Title: UCHL3 (Ubiquitin carboxyl-terminal hydrolase UCHL3) in Plasmodium falciparum [Q8IKM8]

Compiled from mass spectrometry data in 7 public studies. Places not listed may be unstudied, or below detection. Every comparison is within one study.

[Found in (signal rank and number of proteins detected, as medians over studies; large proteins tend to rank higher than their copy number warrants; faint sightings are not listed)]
* stage V gametocytes — no. 290 of 2300 (1 study)
* gametocytes — no. 320 of 2400 (1 study)
* ookinetes — no. 300 of 1400 (1 study)
* cultured cells — no. 650 of 3800 (2 studies, 400 to 900)
* asexual blood stage (Plasmodium falciparum with Homo sapiens) — no. 2400 of 5900 (1 study)

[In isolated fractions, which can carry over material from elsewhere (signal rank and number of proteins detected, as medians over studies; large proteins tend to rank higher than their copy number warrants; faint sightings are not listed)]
* gametocytes, 25-35% sucrose fraction — no. 480 of 1600 (1 study)